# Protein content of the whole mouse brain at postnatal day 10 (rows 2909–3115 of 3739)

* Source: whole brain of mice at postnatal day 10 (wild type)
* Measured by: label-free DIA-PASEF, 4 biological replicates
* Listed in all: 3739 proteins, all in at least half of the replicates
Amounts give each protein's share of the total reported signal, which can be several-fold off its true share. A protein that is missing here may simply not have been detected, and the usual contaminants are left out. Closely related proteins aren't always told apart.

| gene name | protein | amount (ppm) | seen in |
| --- | --- | --- | --- |
| Kpna4 | Importin subunit alpha-3 | 17 | 4/4 |
| Arsa | Arylsulfatase A | 17 | 4/4 |
| Lman2 | Vesicular integral-membrane protein VIP36 | 17 | 4/4 |
| Usp19 | Ubiquitin carboxyl-terminal hydrolase 19 | 17 | 4/4 |
| Mrpl46 | Large ribosomal subunit protein mL46 | 17 | 4/4 |
| Csk | Tyrosine-protein kinase CSK | 17 | 4/4 |
| Ctsa | Lysosomal protective protein | 17 | 4/4 |
| Fez1 | Fasciculation and elongation protein zeta-1 | 17 | 4/4 |
| Fxr2 | RNA-binding protein FXR2 | 17 | 4/4 |
| Ddi2 | Protein DDI1 homolog 2 | 17 | 4/4 |
| Gnpat | Dihydroxyacetone phosphate acyltransferase | 17 | 4/4 |
| Apoa4 | Apolipoprotein A-IV | 17 | 4/4 |
| Arhgap5 | Rho GTPase-activating protein 5 | 17 | 4/4 |
| Gsdme | Gasdermin-E | 17 | 4/4 |
| Mtmr1 | Phosphatidylinositol-3-phosphate phosphatase MTMR1 | 17 | 4/4 |
| Nfs1 | Cysteine desulfurase | 17 | 4/4 |
| Mdga2 | MAM domain-containing glycosylphosphatidylinositol anchor protein 2 | 17 | 4/4 |
| Sh3gl3 | Endophilin-A3 | 17 | 4/4 |
| Ilvbl | 2-hydroxyacyl-CoA lyase 2 | 17 | 4/4 |
| Rbm12 | RNA-binding protein 12 | 17 | 4/4 |
| Dennd10 | DENN domain-containing protein 10 | 17 | 4/4 |
| Adhfe1 | Hydroxyacid-oxoacid transhydrogenase, mitochondrial | 17 | 4/4 |
| Miga2 | Mitoguardin 2 | 17 | 4/4 |
| Arxes1/Arxes2 | Adipocyte-related X-chromosome expressed sequence 1 | 17 | 4/4 |
| Aarsd1 | Alanyl-tRNA editing protein Aarsd1 | 16 | 4/4 |
| Rab15 | Ras-related protein Rab-15 | 16 | 4/4 |
| Wipf3 | WAS/WASL-interacting protein family member 3 | 16 | 4/4 |
| Ddx21 | Nucleolar RNA helicase 2 | 16 | 4/4 |
| Smad4 | Mothers against decapentaplegic homolog 4 | 16 | 4/4 |
| Ap3b1 | AP-3 complex subunit beta-1 | 16 | 4/4 |
| Acss2 | Acetyl-coenzyme A synthetase, cytoplasmic | 16 | 4/4 |
| Lgi3 | Leucine-rich repeat LGI family member 3 | 16 | 4/4 |
| Prp4k | Serine/threonine-protein kinase PRP4 homolog | 16 | 4/4 |
| Rftn2 | Raftlin-2 | 16 | 4/4 |
| Mrps25 | Small ribosomal subunit protein mS25 | 16 | 4/4 |
| Otud6b | Deubiquitinase OTUD6B | 16 | 4/4 |
| Thrap3 | Thyroid hormone receptor-associated protein 3 | 16 | 4/4 |
| Rars2 | Probable arginine--tRNA ligase, mitochondrial | 16 | 4/4 |
| Lhpp | Phospholysine phosphohistidine inorganic pyrophosphate phosphatase | 16 | 4/4 |
| Mtmr6 | Phosphatidylinositol-3,5-bisphosphate 3-phosphatase MTMR6 | 16 | 4/4 |
| Tesc | Calcineurin B homologous protein 3 | 16 | 4/4 |
| Lbh | Protein LBH | 16 | 4/4 |
| Acbd3 | Golgi resident protein GCP60 | 16 | 4/4 |
| Eipr1 | EARP and GARP complex-interacting protein 1 | 16 | 4/4 |
| Carm1 | Histone-arginine methyltransferase CARM1 | 16 | 4/4 |
| Rap2c | Ras-related protein Rap-2c | 16 | 4/4 |
| Pex5 | Peroxisomal targeting signal 1 receptor | 16 | 4/4 |
| Nt5c3b | 7-methylguanosine phosphate-specific 5'-nucleotidase | 16 | 4/4 |
| Lmtk3 | Serine/threonine-protein kinase LMTK3 | 16 | 4/4 |
| Tbc1d5 | TBC1 domain family member 5 | 16 | 4/4 |
| Nhlrc2 | NHL repeat-containing protein 2 | 16 | 3/4 |
| Evl | Ena/VASP-like protein | 16 | 4/4 |
| Usp11 | Ubiquitin carboxyl-terminal hydrolase 11 | 16 | 4/4 |
| Pgbd5 | PiggyBac transposable element-derived protein 5 | 16 | 4/4 |
| Oplah | 5-oxoprolinase | 16 | 4/4 |
| Srpra | Signal recognition particle receptor subunit alpha | 16 | 4/4 |
| Cfdp1 | Craniofacial development protein 1 | 16 | 4/4 |
| Ecsit | Evolutionarily conserved signaling intermediate in Toll pathway, mitochondrial | 16 | 4/4 |
| Cacng3 | Voltage-dependent calcium channel gamma-3 subunit | 16 | 4/4 |
| Plcg1 | 1-phosphatidylinositol 4,5-bisphosphate phosphodiesterase gamma-1 | 16 | 4/4 |
| Acad8 | Isobutyryl-CoA dehydrogenase, mitochondrial | 16 | 4/4 |
| Ehbp1 | EH domain-binding protein 1 | 16 | 4/4 |
| Prpf40a | Pre-mRNA-processing factor 40 homolog A | 16 | 4/4 |
| Anln | Anillin | 16 | 4/4 |
| Smarcb1 | SWI/SNF-related matrix-associated actin-dependent regulator of chromatin subfamily B member 1 | 16 | 4/4 |
| Cpsf7 | Cleavage and polyadenylation specificity factor subunit 7 | 16 | 4/4 |
| Ndufaf7 | Protein arginine methyltransferase NDUFAF7, mitochondrial | 16 | 4/4 |
| Rasa3 | Ras GTPase-activating protein 3 | 16 | 4/4 |
| Bckdhb | 2-oxoisovalerate dehydrogenase subunit beta, mitochondrial | 16 | 4/4 |
| Son | Protein SON | 16 | 4/4 |
| Gba1 | Lysosomal acid glucosylceramidase | 16 | 4/4 |
| Hmgn5 | High mobility group nucleosome-binding domain-containing protein 5 | 16 | 4/4 |
| Txndc12 | Thioredoxin domain-containing protein 12 | 16 | 4/4 |
| Memo1 | Protein MEMO1 | 16 | 4/4 |
| Homer2 | Homer protein homolog 2 | 16 | 4/4 |
| Cstf3 | Cleavage stimulation factor subunit 3 | 16 | 4/4 |
| Rims2 | Regulating synaptic membrane exocytosis protein 2 | 16 | 4/4 |
| Adgrb1 | Adhesion G protein-coupled receptor B1 | 16 | 4/4 |
| Plxnb1 | Plexin-B1 | 16 | 4/4 |
| Atp8a2 | Phospholipid-transporting ATPase IB | 16 | 4/4 |
| Rlbp1 | Retinaldehyde-binding protein 1 | 16 | 4/4 |
| Uqcc1 | Ubiquinol-cytochrome c reductase complex assembly factor 1 | 16 | 4/4 |
| Ppp6r3 | Serine/threonine-protein phosphatase 6 regulatory subunit 3 | 16 | 4/4 |
| Ccdc43 | Coiled-coil domain-containing protein 43 | 16 | 4/4 |
| Uap1l1 | UDP-N-acetylhexosamine pyrophosphorylase-like protein 1 | 16 | 4/4 |
| Commd3 | COMM domain-containing protein 3 | 16 | 4/4 |
| Sec24a | Protein transport protein Sec24A | 16 | 4/4 |
| Stk4 | Serine/threonine-protein kinase 4 | 16 | 4/4 |
| Rad23a | UV excision repair protein RAD23 homolog A | 16 | 4/4 |
| Tmem63b | Mechanosensitive cation channel TMEM63B | 15 | 4/4 |
| Ssbp1 | Single-stranded DNA-binding protein, mitochondrial | 15 | 4/4 |
| Elp2 | Elongator complex protein 2 | 15 | 4/4 |
| Agt | Angiotensinogen | 15 | 4/4 |
| Enpp2 | Autotaxin | 15 | 4/4 |
| Prpf4 | U4/U6 small nuclear ribonucleoprotein Prp4 | 15 | 4/4 |
| Iqgap1 | Ras GTPase-activating-like protein IQGAP1 | 15 | 4/4 |
| Luzp1 | Leucine zipper protein 1 | 15 | 4/4 |
| Rem2 | GTP-binding protein REM 2 | 15 | 4/4 |
| Cbx5 | Chromobox protein homolog 5 | 15 | 4/4 |
| Pum1 | Pumilio homolog 1 | 15 | 4/4 |
| Ppm1l | Protein phosphatase 1L | 15 | 4/4 |
| Ptprf | Receptor-type tyrosine-protein phosphatase F | 15 | 4/4 |
| Ptpn9 | Tyrosine-protein phosphatase non-receptor type 9 | 15 | 3/4 |
| Cmtr1 | Cap-specific mRNA (nucleoside-2'-O-)-methyltransferase 1 | 15 | 4/4 |
| Rasgrf2 | Ras-specific guanine nucleotide-releasing factor 2 | 15 | 4/4 |
| Snapin | SNARE-associated protein Snapin | 15 | 4/4 |
| Erlec1 | Endoplasmic reticulum lectin 1 | 15 | 4/4 |
| Supt16h | FACT complex subunit SPT16 | 15 | 4/4 |
| Larp1 | La-related protein 1 | 15 | 4/4 |
| Myh14 | Myosin-14 | 15 | 4/4 |
| Hebp1 | Heme-binding protein 1 | 15 | 4/4 |
| Mea1 | Male-enhanced antigen 1 | 15 | 4/4 |
| Dpy30 | Protein dpy-30 homolog | 15 | 4/4 |
| Preb | Guanine nucleotide-exchange factor SEC12 | 15 | 4/4 |
| Trappc14 | Trafficking protein particle complex subunit 14 | 15 | 4/4 |
| Gba2 | Non-lysosomal glucosylceramidase | 15 | 4/4 |
| Cpt2 | Carnitine O-palmitoyltransferase 2, mitochondrial | 15 | 4/4 |
| Tbc1d15 | TBC1 domain family member 15 | 15 | 4/4 |
| Ralgapa1 | Ral GTPase-activating protein subunit alpha-1 | 15 | 4/4 |
| Eif2a | Eukaryotic translation initiation factor 2A | 15 | 4/4 |
| Rab22a | Ras-related protein Rab-22A | 15 | 4/4 |
| Tpr | Nucleoprotein TPR | 15 | 4/4 |
| Spock2 | Testican-2 | 15 | 4/4 |
| Rbm14 | RNA-binding protein 14 | 15 | 4/4 |
| Niban2 | Protein Niban 2 | 15 | 4/4 |
| Map6d1 | MAP6 domain-containing protein 1 | 15 | 4/4 |
| Trappc1 | Trafficking protein particle complex subunit 1 | 15 | 4/4 |
| Iah1 | Isoamyl acetate-hydrolyzing esterase 1 homolog | 15 | 4/4 |
| Sestd1 | SEC14 domain and spectrin repeat-containing protein 1 | 15 | 4/4 |
| Sel1l | Protein sel-1 homolog 1 | 15 | 4/4 |
| Iqcb1 | IQ calmodulin-binding motif-containing protein 1 | 15 | 4/4 |
| Abcb7 | Iron-sulfur clusters transporter ABCB7, mitochondrial | 15 | 4/4 |
| Hmgcs2 | Hydroxymethylglutaryl-CoA synthase, mitochondrial | 15 | 4/4 |
| Map4k2 | Mitogen-activated protein kinase kinase kinase kinase 2 | 15 | 4/4 |
| Miga1 | Mitoguardin 1 | 15 | 4/4 |
| Wdr54 | WD repeat-containing protein 54 | 15 | 4/4 |
| Bcs1l | Mitochondrial chaperone BCS1 | 15 | 4/4 |
| Anxa1 | Annexin A1 | 15 | 4/4 |
| Daam2 | Disheveled-associated activator of morphogenesis 2 | 15 | 4/4 |
| Cnnm1 | Metal transporter CNNM1 | 15 | 4/4 |
| Metap1 | Methionine aminopeptidase 1 | 15 | 4/4 |
| Dnmt3a | DNA (cytosine-5)-methyltransferase 3A | 15 | 4/4 |
| Ajm1 | Apical junction component 1 homolog | 15 | 4/4 |
| Nedd4l | E3 ubiquitin-protein ligase NEDD4-like | 15 | 4/4 |
| Slc4a8 | Electroneutral sodium bicarbonate exchanger 1 | 15 | 4/4 |
| Fntb | Protein farnesyltransferase subunit beta | 15 | 4/4 |
| Nup155 | Nuclear pore complex protein Nup155 | 15 | 4/4 |
| Arhgap23 | Rho GTPase-activating protein 23 | 15 | 4/4 |
| Ndufaf4 | NADH dehydrogenase [ubiquinone] 1 alpha subcomplex assembly factor 4 | 15 | 4/4 |
| Osbpl9 | Oxysterol-binding protein-related protein 9 | 15 | 4/4 |
| Ppip5k1 | Inositol hexakisphosphate and diphosphoinositol-pentakisphosphate kinase 1 | 15 | 4/4 |
| Acox3 | Peroxisomal acyl-coenzyme A oxidase 3 | 15 | 4/4 |
| Dpp9 | Dipeptidyl peptidase 9 | 15 | 4/4 |
| Rprd1b | Regulation of nuclear pre-mRNA domain-containing protein 1B | 15 | 4/4 |
| Ero1a | ERO1-like protein alpha | 15 | 4/4 |
| Dazap1 | DAZ-associated protein 1 | 15 | 4/4 |
| Acot1 | Acyl-coenzyme A thioesterase 1 | 15 | 4/4 |
| Ehd2 | EH domain-containing protein 2 | 15 | 4/4 |
| Dnajb5 | DnaJ homolog subfamily B member 5 | 15 | 4/4 |
| Acap2 | Arf-GAP with coiled-coil, ANK repeat and PH domain-containing protein 2 | 15 | 4/4 |
| Dhx36 | ATP-dependent DNA/RNA helicase DHX36 | 15 | 4/4 |
| Dip2a | Disco-interacting protein 2 homolog A | 15 | 4/4 |
| Trappc12 | Trafficking protein particle complex subunit 12 | 15 | 4/4 |
| Cnot7 | CCR4-NOT transcription complex subunit 7 | 15 | 4/4 |
| Mrpl23 | Large ribosomal subunit protein uL23m | 14 | 4/4 |
| Snu13 | NHP2-like protein 1 | 14 | 4/4 |
| Exoc6 | Exocyst complex component 6 | 14 | 4/4 |
| Nt5m | 5'(3')-deoxyribonucleotidase, mitochondrial | 14 | 4/4 |
| Dhrs4 | Dehydrogenase/reductase SDR family member 4 | 14 | 4/4 |
| Fhit | Bis(5'-adenosyl)-triphosphatase | 14 | 4/4 |
| Rmnd1 | Required for meiotic nuclear division protein 1 homolog | 14 | 4/4 |
| Snrnp40 | U5 small nuclear ribonucleoprotein 40 kDa protein | 14 | 4/4 |
| Stk32c | Serine/threonine-protein kinase 32C | 14 | 4/4 |
| Ica1 | Islet cell autoantigen 1 | 14 | 4/4 |
| Mb21d2 | Nucleotidyltransferase MB21D2 | 14 | 4/4 |
| Man2c1 | Alpha-mannosidase 2C1 | 14 | 4/4 |
| Mtmr9 | Myotubularin-related protein 9 | 14 | 4/4 |
| Galc | Galactocerebrosidase | 14 | 4/4 |
| Mlst8 | Target of rapamycin complex subunit LST8 | 14 | 4/4 |
| Fkbp15 | FK506-binding protein 15 | 14 | 4/4 |
| Sec23ip | SEC23-interacting protein | 14 | 4/4 |
| Supt5h | Transcription elongation factor SPT5 | 14 | 4/4 |
| Itgav | Integrin alpha-V | 14 | 4/4 |
| Pla2g15 | Lysosomal phospholipase A and acyltransferase | 14 | 4/4 |
| Bsdc1 | BSD domain-containing protein 1 | 14 | 4/4 |
| Htatsf1 | 17S U2 SnRNP complex component HTATSF1 | 14 | 4/4 |
| Pik3r2 | Phosphatidylinositol 3-kinase regulatory subunit beta | 14 | 4/4 |
| Hdhd5 | Haloacid dehalogenase-like hydrolase domain-containing 5 | 14 | 4/4 |
| Rbm17 | Splicing factor 45 | 14 | 4/4 |
| Mrpl37 | Large ribosomal subunit protein mL37 | 14 | 4/4 |
| Creld1 | Protein disulfide isomerase Creld1 | 14 | 4/4 |
| Dnajc3 | DnaJ homolog subfamily C member 3 | 14 | 4/4 |
| Srrm1 | Serine/arginine repetitive matrix protein 1 | 14 | 4/4 |
| Spag7 | Sperm-associated antigen 7 | 14 | 4/4 |
| Arhgap39 | Rho GTPase-activating protein 39 | 14 | 4/4 |
| Abcb9 | ABC-type oligopeptide transporter ABCB9 | 14 | 4/4 |
| Chmp4b | Charged multivesicular body protein 4b | 14 | 4/4 |
| Plch2 | 1-phosphatidylinositol 4,5-bisphosphate phosphodiesterase eta-2 | 14 | 4/4 |
| Ubac1 | Ubiquitin-associated domain-containing protein 1 | 14 | 4/4 |
| Wdr26 | WD repeat-containing protein 26 | 14 | 4/4 |
| Chm | Rab proteins geranylgeranyltransferase component A 1 | 14 | 4/4 |
| Mrps33 | Small ribosomal subunit protein mS33 | 14 | 4/4 |
| Clgn | Calmegin | 14 | 4/4 |
| Rps6ka5 | Ribosomal protein S6 kinase alpha-5 | 14 | 4/4 |
| Slc8a3 | Sodium/calcium exchanger 3 | 14 | 4/4 |
| Lrrtm2 | Leucine-rich repeat transmembrane neuronal protein 2 | 14 | 4/4 |
| Rnf141 | RING finger protein 141 | 14 | 4/4 |